PA14_61200 (Filamentous haemagglutinin FhaB/tRNA nuclease CdiA-like TPS domain-containing protein) in Pseudomonas aeruginosa

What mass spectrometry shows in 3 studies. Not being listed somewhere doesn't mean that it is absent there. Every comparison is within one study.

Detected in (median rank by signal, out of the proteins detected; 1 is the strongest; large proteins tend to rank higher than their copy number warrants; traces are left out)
• pellicle biofilm [rank 4 of 1800 (1 study)]

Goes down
• nutrient-replete growth vs 48 h nitrogen starvation — Pseudomonas aeruginosa UCBPP-PA14 cells in MOPS minimal medium — 13× (n=4)
• 3 h vs 1 h of growth — Pseudomonas aeruginosa PA14 liquid cultures — 1.9× (n=4)
• 6 h vs 1 h of growth — Pseudomonas aeruginosa PA14 liquid cultures — 1.7× (n=4)